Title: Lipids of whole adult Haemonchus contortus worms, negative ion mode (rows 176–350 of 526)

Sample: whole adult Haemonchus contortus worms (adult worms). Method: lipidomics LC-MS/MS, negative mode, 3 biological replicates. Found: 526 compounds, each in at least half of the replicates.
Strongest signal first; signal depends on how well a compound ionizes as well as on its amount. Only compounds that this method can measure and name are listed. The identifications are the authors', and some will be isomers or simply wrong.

FA 24:0;O
PE 26:0_18:1
SM 42:1;3O
PI 18:2_20:4
PE 18:2_20:4
PE O-19:0_20:2
Cer 19:2;O2/22:0;O
PE O-19:1_20:2
PI 17:0_20:4
Cer 17:0;O2/25:0;O
PI-Cer 43:1;3O
PE O-18:1_22:6
PE O-21:0_16:0
CL 18:2_18:3_18:2_18:3
FA 22:0;O
PE O-16:1_20:4
FA 35:0
PE O-20:2_20:4
SM 39:1;3O
CL 18:2_20:3_18:2_20:3
LPE-N (FA 22:4)20:4
PE-Cer 17:0;2O/23:0
PI-Cer 39:0;3O
PE 20:0_20:4
PE 15:0_28:0
LPE 26:0
PE 15:0_18:1
PE 17:0_20:2
PE-Cer 17:0;2O/27:0
Cer 19:2;O2/25:0;O
PI-Cer 42:0;3O
PC 15:0_18:1
PE-Cer 17:0;2O/26:1
PC O-18:0_20:5
Cer 17:0;O3/22:0;O
PE O-18:1_17:2
FA 33:0
PI-Cer 43:1;2O
PS 26:0_20:2
HexCer 16:1;O2/24:0;O
PI-Cer 39:0;2O
PE-Cer 17:0;2O/28:0
PI O-18:0_20:4
LPE 20:1
Cer 17:0;O2/23:0
PE O-19:1_18:2
SM 43:0;O3
PE 24:0_18:1
Cer 18:1;O2/24:0
PA 18:0_18:1
Cer 17:0;O2/23:0;O
PE 16:0_16:0
PI-Cer 42:0;2O
FAHFA 18:0/18:0;O
PE 26:0_18:2
PE 15:0_16:0
CL 18:2_18:2
PE O-20:1_20:2
Cer 18:1;O2/24:1
PE 14:0_26:0
LPE-N (FA 15:0)18:2
PE-Cer 20:1;2O/22:0
HexCer 42:0;O3
HexCer 22:0;2O/17:0;O
PE 26:0_20:2
PE O-18:0_22:5
PE O-21:0_17:0
PE-Cer 22:1;2O/18:0
Cer 19:0;3O/25:0;(2OH)
PE O-18:1_19:1
CL 18:1_18:1_18:1_18:2
Cer 17:1;O2/24:1;O
HexCer 17:2;2O/26:0;O
DLCL 18:2_18:3
LPC 17:0
PE 21:0_18:1
Cer 19:0;3O/26:0;(2OH)
Cer 18:1;O2/22:0
LPE-N (FA 22:6)18:1
PI O-18:0_20:2
FA 26:1
LPC 15:0
FA 29:0
PE 16:0_22:6
PI 18:1_22:5
PE O-20:0_18:1
LPE O-18:3
LPA 18:1
PE-Cer 43:2;3O
FAHFA 18:1/18:0;O
PE O-18:2_16:0
FA 30:0
PE 22:0_18:3
PI O-18:0_18:2
PC 36:0
PE 16:0_20:5
PE O-18:1_22:0
HexCer 20:0;3O/22:0;(2OH)
PE O-20:0_20:2
Cer 17:0;O3/23:0;O
Cer 17:0;O2/27:0
MLCL 18:1_18:2_18:3
FA 22:3
FA 26:0;O
PE O-21:0_18:0
FA 44:10
LPE-N (FA 20:4)18:0
PI 16:0_18:3
PE O-17:1_15:1
PE 24:0_18:2
PI 18:2_18:3
SM 39:1;2O
CL 18:1_20:3_18:2_20:3
NAPE 2:0_18:0
SM 43:2;3O
LPE 22:0
PE O-20:0_19:1
HexCer 17:2;2O/28:0;O
PE-Cer 19:2;2O/26:0
LPS 18:0
Cer 19:2;O2/23:0;O
PE O-17:1_20:4
SM 44:1;O3
Cer 17:1;O2/25:1;O
FA 31:0
LPI 20:3
Cer 17:0;O2/26:1
LPC 20:0
LPE-N (FA 20:4)18:1
PC O-18:2_18:1
Cer 16:0;O2/22:0
Cer 20:1;O2/25:0
PI-Cer 44:0;2O
PE O-16:0_14:0
PI-Cer 45:0;2O
PE O-19:2_18:2
Cer 17:0;O3/26:1;O
CL 18:1_18:2
Cer 18:1;O2/16:0
LPE-N (FA 16:0) 18:0
Cer 19:0;O2/26:0
PE O-20:0_20:1
Cer 20:0;O2/18:0
PS 17:0_18:1
PE O-18:0_22:0
Cer 18:0;O3/26:0
PE-Cer 15:1;2O/29:1;O
PG 18:0_18:2
PE 15:0_26:1
PI-Cer 45:1;3O
LPE-N (FA 22:6)18:0
LPE-N (FA 18:2)18:2
FAHFA 20:4/18:0;O
FA 23:1
PE O-18:0_14:0
Cer 19:2;O2/24:0
MLCL 18:2_18:2_18:2
Cer 16:0;O2/22:0;O
LPE-N (FA 22:6)16:0
PC O-21:1_20:2
PE 20:0_22:5
PE O-18:2_22:5
FA 25:0;O
PE 25:0_18:1
PE O-19:1_20:3
SM 40:1;3O
PI 17:0_20:3
LPE-N (FA 22:5)18:1
FAHFA 18:2/18:0;O
HexCer 43:2;3O
PA 16:0_18:2
PE 18:1_18:0;O
LPE-N (FA 20:3)18:0
LPE-N (FA 22:5)18:0
PE O-19:1_20:4